== Coro1a – Coronin-1A in Rattus norvegicus ==

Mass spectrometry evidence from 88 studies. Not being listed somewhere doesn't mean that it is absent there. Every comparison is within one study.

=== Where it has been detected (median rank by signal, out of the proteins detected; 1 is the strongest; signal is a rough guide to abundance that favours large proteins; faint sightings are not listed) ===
thymus | #18 of 3800 (1 study)
spleen | #44 of 2600 (1 study)
medial prefrontal cortex | #140 of 4500 (1 study)
lateral septum | #200 of 3800 (1 study)
skin | #110 of 780 (1 study)
hippocampus | #260 of 4000 (11 studies, middle half 230 to 450)
visual cortex | #190 of 1900 (1 study)
medial amygdala | #360 of 4500 (1 study)
skeletal muscle | #340 of 3400 (1 study)
lung | #420 of 5100 (3 studies, 210 to 450)
neocortex | #340 of 3300 (1 study)
brain | #350 of 3200 (9 studies, middle half 290 to 570)
nucleus accumbens | #490 of 5900 (2 studies, 220 to 760)
frontal cortex | #520 of 5800 (2 studies, 430 to 600)
cortical neurons | #440 of 3300 (2 studies, 340 to 530)
cerebellum molecular layer | #620 of 5100 (1 study)
bronchoalveolar lavage fluid | #290 of 1100 (1 study)
colon | #390 of 1800 (1 study)
cerebral cortex | #620 of 3900 (1 study)
blood | #500 of 1400 (1 study)
bone marrow mesenchymal stromal cells | #1200 of 7300 (1 study)
NR8383 cells | #880 of 3700 (2 studies, 870 to 890)
cochlea | #700 of 2000 (1 study)
neurointermediate lobe of pituitary | #1300 of 7400 (2 studies)
cerebellar white matter | #1100 of 4900 (1 study)
spinal cord | #1200 of 5500 (4 studies, 490 to 2400)
trigeminal ganglion | #1200 of 4800 (1 study)
left atrium | #1300 of 5600 (1 study)
INS-1 832/13 cells | #1100 of 3200 (1 study)
spinal dorsal horn | #840 of 1700 (1 study)
INS-1E cells | #2100 of 10000 (1 study)
glomerulus | #1700 of 6200 (1 study)
right atrium | #1600 of 5700 (1 study)
NR8383 macrophages | #790 of 1300 (1 study)
submandibular gland | #1600 of 4700 (1 study)
kidney | #1500 of 4000 (6 studies, 690 to 1900)
right ventricle | #1700 of 5300 (1 study)
PC12 cells | #1400 of 3700 (2 studies, 490 to 2400)
cultured neuronal cells | #1900 of 6300 (1 study)
heart primordium | #2100 of 7200 (1 study)
heart left ventricle | #1600 of 3400 (3 studies, 1400 to 2400)
prostate | #1700 of 3900 (1 study)
heart | #1900 of 4500 (6 studies, 1400 to 3200)
left ventricle | #2100 of 5400 (1 study)
testis | #2100 of 4400 (2 studies, 1700 to 2500)
ovary | #1600 of 2400 (1 study)
liver | #2300 of 3900 (6 studies, 1700 to 2600)
cardiomyocytes | #3000 of 5500 (1 study)
kidney tubules | #3300 of 5900 (1 study)
primitive heart tube | #3800 of 7100 (1 study)

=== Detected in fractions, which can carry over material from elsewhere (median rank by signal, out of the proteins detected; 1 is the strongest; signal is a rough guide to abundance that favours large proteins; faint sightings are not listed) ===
spleen, extracellular matrix extract | #42 of 480 (1 study)
cultured neurons, membranes | #230 of 2300 (1 study)
prefrontal cortex, non-synaptic mitochondria | #160 of 960 (1 study)
prefrontal cortex, cytosol | #180 of 1200 (2 studies)
frontal cortex, synaptosomes | #450 of 6700 (1 study)
prefrontal cortex, synaptosol | #170 of 850 (1 study)
hippocampus, synaptoneurosomes | #440 of 3800 (1 study)
INS-1E cells, nucleus | #780 of 9300 (1 study)
hippocampus, synaptosomes | #430 of 2100 (1 study)
striatum, membranes | #540 of 2400 (1 study)
INS-1E cells, membranes | #2700 of 9300 (1 study)

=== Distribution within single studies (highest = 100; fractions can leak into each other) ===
spleen 100, brain 21, lung 16, kidney 4, down to testis 1
lung 100, skeletal muscle 70, kidney 38, testis 5
microvascular fragment spheroids 100, angiotumoroids 13
fractions of INS-1E cells: nucleus 100, whole 21, cytoplasm 13, membranes 12

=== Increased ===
left ventricular myocardium of adult male Sprague-Dawley rats | 4 h after 13.5 min ischemia-reperfusion vs early time point, without preconditioning | 2.7-fold (n=8)
lung tissue of rats | 3 h after oleic acid vs before treatment | 1.6-fold (n=3)
neonatal rat ventricular myocytes in culture | Tbx18 transduction vs GFP transduction | 1.5-fold (n=5)

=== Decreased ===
angiotumoroids of primary rat breast tumor cells co-cultured with adipose-derived microvascular fragments in low-attachment culture vs spheroids of rat adipose-derived microvascular fragments grown in low-attachment culture | angiotumoroid (tumor cells plus microvascular fragments) vs microvascular fragment spheroid | 7.9-fold (n=4)
heart tissue of adult male Lewis rats | 25 Gy irradiation vs non-irradiated control, 3 days after | 1.4-fold (n=3)
membrane-enriched fraction of rat L6 myoblast cell line differentiated into myotubes | 1 day of differentiation vs undifferentiated myoblasts | 1.6-fold (n=3)
membrane-enriched fraction of rat L6 myoblast cell line differentiated into myotubes | 3 days of differentiation vs undifferentiated myoblasts | 2-fold (n=3)
membrane-enriched fraction of rat L6 myoblast cell line differentiated into myotubes | 7-day myotubes vs undifferentiated myoblasts | 2.2-fold (n=3)
primary liver sinusoidal endothelial cells from male Sprague Dawley rats, cultured on collagen | dexamethasone vs untreated, both at 24 h | 1.3-fold (n=3)
primary liver sinusoidal endothelial cells from male Sprague Dawley rats, cultured on collagen | dexamethasone plus IL-1β vs IL-1β alone, at 24 h | 1.4-fold (n=3)

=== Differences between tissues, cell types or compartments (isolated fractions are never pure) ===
Rattus norvegicus | brain vs liver | 4.8-fold higher (n=3)
femoral bone tissue of rats | defect callus with scaffold vs contralateral bone, non-diabetic rats, 21 days | 1.8-fold lower (n=4)
femoral bone tissue of rats | defect callus with scaffold vs contralateral bone, diabetic rats, 21 days | 1.8-fold lower (n=4)
Rattus norvegicus INS-1E cells | cytoplasm vs total lysate | 2-fold lower (n=3)
Rattus norvegicus INS-1E cells | membrane fraction vs total lysate | 2-fold lower (n=3)
Rattus norvegicus INS-1E cells | nucleus vs total lysate | 4.7-fold higher (n=3)
Rattus norvegicus | kidney vs lung | 3.5-fold lower (n=8, technical repeats)
Rattus norvegicus | tubules vs glomeruli, after ex vivo perifusion | 4.8-fold lower (n=3)
heart tissue of rats | left atrium vs left ventricle | 2.1-fold higher (n=3)
Rattus norvegicus | liver vs brain | 25-fold lower (n=8, technical repeats)
Rattus norvegicus | lung vs kidney | 2.4-fold higher (n=4)
Rattus norvegicus | testis vs kidney | 6.7-fold lower (n=4)

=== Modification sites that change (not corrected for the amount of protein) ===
T418 phosphorylation (Q91ZN1): kidney of Wistar rats | cyclosporine A (3 days) vs saline vehicle | 1.5-fold higher (n=4)